**NDN – Necdin in Homo sapiens**

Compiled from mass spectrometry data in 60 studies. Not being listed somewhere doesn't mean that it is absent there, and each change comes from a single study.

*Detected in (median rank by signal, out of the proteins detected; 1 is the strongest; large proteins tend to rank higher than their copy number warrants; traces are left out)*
* iPSC-derived neurons — #2300 of 7500 (2 studies, 1100 to 3400)
* iPSC-derived dopaminergic neurons — #2900 of 8800 (1 study)
* LUHMES cells — #2300 of 4700 (2 studies, 2100 to 2400)
* ERα-CALUX cells — #2300 of 4700 (1 study)
* U2OS cells — #2800 of 6600 (13 studies, middle half 2600 to 3600)
* iPSC-derived midbrain dopaminergic neurons — #3000 of 6800 (2 studies, 2000 to 4000)
* NCI-H2030 cells — #3400 of 7900 (1 study)
* cerebral organoids — #3700 of 7200 (2 studies, 3400 to 4000)
* DAOY cells — #3500 of 5900 (2 studies, 3000 to 4000)
* induced neurons — #4000 of 7600 (3 studies, 3500 to 5100)
* D283 Med cells — #4600 of 9600 (1 study)
* IMR-90 cells — #4200 of 7500 (1 study)
* TT cells — #4600 of 8100 (1 study)
* granulosa cells — #3900 of 5700 (1 study)
* K029A cells — #4300 of 6600 (1 study)
* neural stem cells — #4900 of 8400 (2 studies, 4100 to 5700)
* iPSC-derived endothelial cells — #4400 of 6700 (1 study)
* foreskin fibroblasts — #4700 of 7200 (1 study)
* cancer cell lines — #4800 of 7300 (1 study)
* OVCAR-8 cells — #4600 of 6600 (1 study)
* pancreatic islets — #4800 of 6900 (1 study)
* embryoid bodies — #4900 of 7200 (1 study)
* lentoid bodies — #5500 of 8700 (1 study)
* SH-SY5Y cells — #5500 of 8400 (1 study)
* 1321N1 cells — #6300 of 11000 (1 study)
* SK-MEL-28 cells — #6300 of 11000 (1 study)
* iPSC-derived neural cells — #5600 of 8300 (1 study)
* KYSE-270 cells — #5600 of 8300 (1 study)
* trophectoderm-like cells — #5800 of 8600 (1 study)

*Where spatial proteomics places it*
* ribosome (UniProt gives perikaryon and nucleus) — iNeurons

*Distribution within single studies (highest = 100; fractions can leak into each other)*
* bone cancer cell lines 100, thyroid cancer cells 67, kidney cancer cell lines 36, liver cancer cell lines 35, down to pleura cancer cell lines 26
* Jurkat cells 100, PF-382 cells 80, CCRF-CEM cells 75, A3 cells 74, down to COG-LL-394h cells 4
* U2OS cells 100, HEK293T cells 3, RPE1 cells 2, HCT116 cells 1
* NCI-H2030 cells 100, Jurkat cells 24

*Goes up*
* adrenal gland tissue from children | adrenocortical tumour vs normal adrenal tissue | 3x (n=32)
* embryoid bodies differentiated from human hi12 iPSCs vs human hi12 induced pluripotent stem cells | embryoid bodies vs iPSCs | 1.8x (n=3)
* human IMR90 lung fibroblasts | 8 uM Bortezomib (4 h) vs untreated, proliferative cells | 2.2x (n=4)
* human IMR90 lung fibroblasts | 8 uM Bortezomib (4 h) vs untreated, senescent cells | quantified only in Senescent + Bortezomib (n=4)
* human hiPSC-derived Ngn2-induced neurons vs human hiPSCs | Ngn2-induced neurons (18 days) vs hiPSCs | 3.7x (n=2)
* H9 human embryonic stem cells differentiating into induced neurons by NGN2 induction | day 1 vs day 0 of neuronal differentiation | 1.5x (n=2)
* H9 human embryonic stem cells differentiating into induced neurons by NGN2 induction | day 2 vs day 0 of neuronal differentiation | 1.6x (n=2)
* H9 human embryonic stem cells differentiating into induced neurons by NGN2 induction | day 4 vs day 0 of neuronal differentiation | 1.4x (n=2)
* H9 human embryonic stem cells differentiating into induced neurons by NGN2 induction | day 8 vs day 0 of neuronal differentiation | 1.7x (n=2)
* H9 human embryonic stem cells differentiating into induced neurons by NGN2 induction | day 10 vs day 0 of neuronal differentiation | 1.3x (n=2)
* human iPSC-derived cells carrying doxycycline-inducible NGN2, cultured feeder-free | day 7 of neuronal induction vs undifferentiated iPSCs | 1.9x (n=3)
* human iPSC-derived cells carrying doxycycline-inducible NGN2, cultured feeder-free | day 14 of neuronal induction vs undifferentiated iPSCs | 1.7x (n=3)
* human induced pluripotent stem cells 201B7 vs human dermal fibroblasts HDF1388 in culture | iPSC 201B7 vs parental dermal fibroblasts | 3.6x (n=3)
* human iPSC-derived endothelial cells vs human induced pluripotent stem cells | iPSC-derived endothelial cells (day 21) vs undifferentiated iPSCs | 4.8x (n=3)
* human induced pluripotent stem cells differentiated into keratinocytes in culture | day 17 of differentiation vs day 0 | 1.7x (n=5)
* human induced pluripotent stem cells differentiated into keratinocytes in culture | passage 0 vs day 17 of differentiation | 1.6x (n=5)
* human KOLF2.1J iPSCs differentiated into neurons in culture | day 10 of neuronal differentiation vs undifferentiated iPSCs | 3x (n=5)
* human KOLF2.1J iPSCs differentiated into neurons in culture | day 14 of neuronal differentiation vs undifferentiated iPSCs | 2.5x (n=5)
* human KOLF2.1J iPSCs differentiated into neurons in culture | day 21 of neuronal differentiation vs undifferentiated iPSCs | 2.8x (n=5)
* human KOLF2.1J iPSCs differentiated into neurons in culture | day 28 of neuronal differentiation vs undifferentiated iPSCs | 1.9x (n=5)
* human Ff-I01 iPSCs differentiated into hepatocyte-like cells in 2D culture | day 9 of differentiation vs day 0 iPSCs | 2.4x (n=3)
* human Ff-I01 iPSCs differentiated into hepatocyte-like cells in 2D culture | day 21 of differentiation vs day 0 iPSCs | 2.7x (n=3)
* human LNCaP prostate cancer cells vs human RWPE-1 benign prostate epithelial cells | LNCaP prostate cancer cells vs benign RWPE-1 cells, both in MEM | quantified only in LNCaP (n=3)
* in vitro differentiated human SGBS adipocytes | rosiglitazone vs DMSO (8 days) | 1.5x (n=3)
* human naive pluripotent stem cells differentiated in 2D culture toward trophectoderm | 2% DMSO vs N2B27 medium without DMSO | 3.9x

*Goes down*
* NP-40-insoluble fraction of human IMR90 lung fibroblasts | replicative senescent vs proliferative | quantified only in Proliferative (n=4)
* NP-40-insoluble fraction of human IMR90 lung fibroblasts | replicative senescent vs proliferative, both ATP-supplemented | quantified only in Proliferative ATP (n=4)
* NP-40-soluble fraction of human IMR90 lung fibroblasts | replicative senescent vs proliferative | quantified only in Proliferative (n=4)
* NP-40-soluble fraction of human IMR90 lung fibroblasts | replicative senescent vs proliferative, both ATP-supplemented | quantified only in Proliferative ATP (n=4)
* total lysate of human IMR90 lung fibroblasts | replicative senescent vs proliferative | quantified only in Proliferative (n=4)
* proliferative early-passage human IMR90 lung fibroblasts | Inflachromene (5 days) vs untreated | 1.7x (n=3)
* human IMR90 lung fibroblasts | replicative senescent vs proliferative cells | quantified only in Proliferative (n=4)
* human IMR90 lung fibroblasts | replicative senescence vs proliferative cells | quantified only in Proliferative (n=4)
* human IMR90 lung fibroblasts | replicative senescence vs proliferative | quantified only in Proliferative (n=4)
* human IMR90 lung fibroblasts | replicative senescence vs proliferative, both treated with 8 uM Bortezomib for 4 h | 13x (n=4)
* day-12 induced neurons derived from human H9 embryonic stem cells | Torin vs untreated, in quintuple ER-phagy receptor knockout | 1.4x (n=3)
* human iPSC-derived (KOLF2.1J) neurons differentiated for 21 days | H1N1 (MOI 5, 48 h) vs mock infection | 1.6x (n=3)
* human K029A melanoma cells | chronic BRAF-inhibitor resistant vs parental, both DMSO-treated | 4.6x (n=3)
* human LNCaP cells grown in charcoal-stripped serum medium | 10 nM R1881 vs ethanol vehicle | 1.8x (n=3)
* human LNCaP cells | compound T (48 h) vs DMSO | quantified only in LNCaP DMSO (n=3)
* human NCI-H1944 lung adenocarcinoma cells | IFN-γ (24 h) vs no IFN-γ, both with PTP4A1 siRNA | 1.6x (n=3)
* human NCI-H1944 lung adenocarcinoma cells | IFN-γ (48 h) vs no IFN-γ, both with PTP4A1 siRNA | 1.5x (n=3)
* in vitro differentiated human SGBS adipocytes | 10 µM TBBPA vs DMSO (8 days) | 2.2x (n=4)
* human SH-SY5Y neuroblastoma cells | differentiation for 10 days vs undifferentiated, wild type | 3.3x (n=3)

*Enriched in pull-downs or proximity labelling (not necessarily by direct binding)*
* streptavidin pull-downs from human U2OS Flp-In T-REx cells expressing TurboID fusions, induced with tetracycline for 24 h | TurboID-TAp53γ pull-down vs TurboID alone | 2.2x (n=3)